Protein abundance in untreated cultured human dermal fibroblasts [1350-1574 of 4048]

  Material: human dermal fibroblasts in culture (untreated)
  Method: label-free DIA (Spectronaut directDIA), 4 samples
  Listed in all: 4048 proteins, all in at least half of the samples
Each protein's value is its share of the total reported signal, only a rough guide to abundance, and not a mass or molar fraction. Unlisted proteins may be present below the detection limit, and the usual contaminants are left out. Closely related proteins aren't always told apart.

SDF4 [Q9BRK5]: 82 ppm; SPART [Q8N0X7]: 82 ppm; VAMP3 [Q15836]: 82 ppm; EIF2AK2 [P19525]: 81 ppm; GJA1 [P17302]: 81 ppm; CDK1 [P06493]: 81 ppm; CTSA [P10619]: 81 ppm; ITGA3 [P26006]: 81 ppm; GOLGB1 [Q14789]: 81 ppm; HM13 [Q8TCT9]: 81 ppm; ICAM1 [P05362]: 81 ppm; PSMB2 [P49721]: 81 ppm; LNPK [Q9C0E8]: 80 ppm; GON7 [Q9BXV9]: 80 ppm; ERO1A [Q96HE7]: 80 ppm; PEX14 [O75381]: 80 ppm; ZFR [Q96KR1]: 80 ppm; SNRPC [P09234]: 80 ppm; GFUS [Q13630]: 80 ppm; RABIF [P47224]: 80 ppm; FKBP8 [Q14318]: 80 ppm; LUZP1 [Q86V48]: 80 ppm.
ELOC [Q15369]: 80 ppm; ZNF281 [Q9Y2X9]: 79 ppm; NSF [P46459]: 79 ppm; LAMB2 [P55268]: 79 ppm; DNAJB1 [P25685]: 79 ppm; GNAI2 [P04899]: 79 ppm; PPM1G [O15355]: 79 ppm; OGFR [Q9NZT2]: 79 ppm; TSC22D2 [O75157]: 79 ppm; MRPL17 [Q9NRX2]: 79 ppm; UBFD1 [O14562]: 79 ppm; CEP170 [Q5SW79]: 78 ppm; ECI2 [O75521]: 78 ppm; UBE2V2 [Q15819]: 78 ppm; EIF3D [O15371]: 78 ppm; AKAP13 [Q12802]: 78 ppm; FILIP1L [Q4L180]: 78 ppm; WNK1 [Q9H4A3]: 78 ppm; LIN7C [Q9NUP9]: 78 ppm; BLOC1S3 [Q6QNY0]: 78 ppm; ECPAS [Q5VYK3]: 78 ppm; GIGYF2 [Q6Y7W6]: 77 ppm.
IK [Q13123]: 77 ppm; KGD4 [P82909]: 77 ppm; U2AF1 [Q01081]: 77 ppm; FAHD1 [Q6P587]: 77 ppm; ME1 [P48163]: 77 ppm; NAA10 [P41227]: 77 ppm; PPFIBP1 [Q86W92]: 76 ppm; COLEC12 [Q5KU26]: 76 ppm; AP2M1 [Q96CW1]: 76 ppm; ROCK2 [O75116]: 76 ppm; ASS1 [P00966]: 76 ppm; PYCR2 [Q96C36]: 76 ppm; DCTN4 [Q9UJW0]: 76 ppm; NDUFB10 [O96000]: 76 ppm; ACIN1 [E7EQT4]: 76 ppm; NIBAN1 [Q9BZQ8]: 76 ppm; ADD1 [P35611]: 76 ppm; HIP1 [O00291]: 76 ppm; PRPF19 [Q9UMS4]: 76 ppm; DPP3 [Q9NY33]: 76 ppm; FEN1 [P39748]: 75 ppm; ALDH1A3 [P47895]: 75 ppm.
GNB2 [P62879]: 75 ppm; CCDC9B [Q6ZUT6]: 75 ppm; SSR4 [P51571]: 75 ppm; SPPL2A [Q8TCT8]: 75 ppm; SSRP1 [Q08945]: 75 ppm; CNN1 [P51911]: 75 ppm; SRPRA [P08240]: 75 ppm; UBXN4 [Q92575]: 75 ppm; SF3A2 [Q15428]: 75 ppm; OGDH [Q02218]: 75 ppm; RAB10 [P61026]: 75 ppm; SLC16A3 [O15427]: 74 ppm; SPATS2L [Q9NUQ6]: 74 ppm; NSDHL [Q15738]: 74 ppm; RAB14 [P61106]: 74 ppm; HUWE1 [Q7Z6Z7]: 74 ppm; DNAJA2 [O60884]: 74 ppm; NDUFV1 [P49821]: 74 ppm; STOM [P27105]: 74 ppm; SHFL [Q9NUL5]: 74 ppm; TRIOBP [Q9H2D6]: 74 ppm; PHB2 [Q99623]: 74 ppm.
NDUFS4 [O43181]: 74 ppm; PRPS1 [P60891]: 74 ppm; MPZL1 [O95297]: 73 ppm; HLA-B [P01889]: 73 ppm; TAOK1 [Q7L7X3]: 73 ppm; EHD3 [Q9NZN3]: 73 ppm; MAT2A [P31153]: 73 ppm; OTUD4 [Q01804]: 73 ppm; SLC38A2 [Q96QD8]: 73 ppm; GLRX [P35754]: 73 ppm; UQCRC2 [P22695]: 73 ppm; DNM2 [P50570]: 72 ppm; PRRX2 [Q99811]: 72 ppm; ITSN1 [Q15811]: 72 ppm; PAFAH1B1 [P43034]: 72 ppm; PFN2 [P35080]: 72 ppm; SEC13 [P55735]: 72 ppm; LARP4B [Q92615]: 72 ppm; ITGA2 [P17301]: 72 ppm; PTRHD1 [Q6GMV3]: 72 ppm; TXLNA [P40222]: 72 ppm; NHERF1 [O14745]: 72 ppm.
IMPA1 [P29218]: 72 ppm; PRRC2B [Q5JSZ5]: 72 ppm; UBQLN4 [Q9NRR5]: 72 ppm; RACK1 [P63244]: 72 ppm; H1-10 [Q92522]: 72 ppm; PSME3 [P61289]: 71 ppm; RFTN1 [Q14699]: 71 ppm; CD2BP2 [O95400]: 71 ppm; AHSA1 [O95433]: 71 ppm; IFI16 [Q16666]: 71 ppm; TIAL1 [Q01085]: 71 ppm; RNF114 [Q9Y508]: 71 ppm; SF3B6 [Q9Y3B4]: 71 ppm; TRIM25 [Q14258]: 71 ppm; RUFY1 [Q96T51]: 71 ppm; CSTF2T [Q9H0L4]: 71 ppm; GBP2 [P32456]: 71 ppm; PDGFRB [P09619]: 71 ppm; MOXD1 [Q6UVY6]: 71 ppm; WDR44 [Q5JSH3]: 71 ppm; SORD [Q00796]: 71 ppm; LZIC [Q8WZA0]: 71 ppm.
TMF1 [P82094]: 70 ppm; SRPK2 [P78362]: 70 ppm; UQCRC1 [P31930]: 70 ppm; PMVK [Q15126]: 70 ppm; SRSF5 [Q13243]: 70 ppm; CALCOCO1 [Q9P1Z2]: 70 ppm; UAP1L1 [Q3KQV9]: 70 ppm; WASF1 [Q92558]: 70 ppm; UQCC2 [Q9BRT2]: 70 ppm; SMU1 [Q2TAY7]: 70 ppm; IL6ST [P40189]: 70 ppm; CHERP [Q8IWX8]: 70 ppm; RPS26 [P62854]: 70 ppm; ASPSCR1 [Q9BZE9]: 69 ppm; GSPT1 [P15170]: 69 ppm; RYR3 [Q15413]: 69 ppm; SNRPA [P09012]: 69 ppm; HDDC2 [Q7Z4H3]: 69 ppm; BORCS5 [Q969J3]: 69 ppm; ATP2B4 [P23634]: 69 ppm; ARFIP1 [P53367]: 69 ppm; SMC3 [Q9UQE7]: 69 ppm.
DDX6 [P26196]: 69 ppm; TBC1D5 [Q92609]: 69 ppm; FAM50A [Q14320]: 69 ppm; PNN [Q9H307]: 69 ppm; NCOA7 [Q8NI08]: 69 ppm; ENG [P17813]: 69 ppm; MYG1 [Q9HB07]: 69 ppm; RNF181 [Q9P0P0]: 69 ppm; CDKN2C [P42773]: 69 ppm; TES [Q9UGI8]: 69 ppm; SNAP29 [O95721]: 68 ppm; EIF2B4 [Q9UI10]: 68 ppm; CYC1 [P08574]: 68 ppm; ENY2 [Q9NPA8]: 68 ppm; LGMN [Q99538]: 68 ppm; STAM2 [O75886]: 68 ppm; MXRA8 [Q9BRK3]: 68 ppm; MRPL41 [Q8IXM3]: 68 ppm; NPLOC4 [Q8TAT6]: 68 ppm; MLPH [Q9BV36]: 68 ppm; EIF2S3 [P41091]: 68 ppm; UQCRH [P07919]: 68 ppm.
MPRIP [Q6WCQ1]: 68 ppm; RFLNB [Q8N5W9]: 68 ppm; SSR1 [P43307]: 68 ppm; AIMP2 [Q13155]: 68 ppm; CLIP2 [Q9UDT6]: 68 ppm; UBE2K [P61086]: 67 ppm; ACSL3 [O95573]: 67 ppm; SERPINF1 [P36955]: 67 ppm; CHMP2A [O43633]: 67 ppm; MSRB2 [Q9Y3D2]: 67 ppm; SYAP1 [Q96A49]: 67 ppm; EFL1 [Q7Z2Z2]: 67 ppm; LMAN2 [Q12907]: 67 ppm; GMPR2 [Q9P2T1]: 67 ppm; EIF4E [P06730]: 66 ppm; UQCRFS1 [P47985]: 66 ppm; ZC3H15 [Q8WU90]: 66 ppm; ERGIC1 [Q969X5]: 66 ppm; ATP6V0D1 [P61421]: 66 ppm; MINK1 [Q8N4C8]: 66 ppm; COL2A1 [P02458]: 66 ppm; SUCLG2 [Q96I99]: 66 ppm.
SMARCA1 [P28370]: 66 ppm; GABARAP [O95166]: 66 ppm; TBC1D10B [Q4KMP7]: 66 ppm; CDC42EP4 [Q9H3Q1]: 66 ppm; AP2A1 [O95782]: 66 ppm; UPF2 [Q9HAU5]: 66 ppm; TOR1AIP2 [Q8NFQ8]: 66 ppm; LZTFL1 [Q9NQ48]: 66 ppm; C11orf54 [Q9H0W9]: 66 ppm; PPP1R9B [Q96SB3]: 66 ppm; SMC4 [Q9NTJ3]: 66 ppm; TMEM214 [Q6NUQ4]: 66 ppm; SF3B4 [Q15427]: 66 ppm; IGFBP7 [Q16270]: 66 ppm; EIF3K [Q9UBQ5]: 66 ppm; IGBP1 [P78318]: 66 ppm; NR3C1 [P04150]: 66 ppm; TOM1L2 [Q6ZVM7]: 65 ppm; RAB3B [P20337]: 65 ppm; PLPP3 [O14495]: 65 ppm; TGFBI [Q15582]: 65 ppm; SSR3 [Q9UNL2]: 65 ppm.
BCAT1 [P54687]: 65 ppm; PRKDC [P78527]: 65 ppm; EPS15 [P42566]: 65 ppm; SNRPGP15/SNRPG [A8MWD9]: 65 ppm; KCTD12 [Q96CX2]: 65 ppm.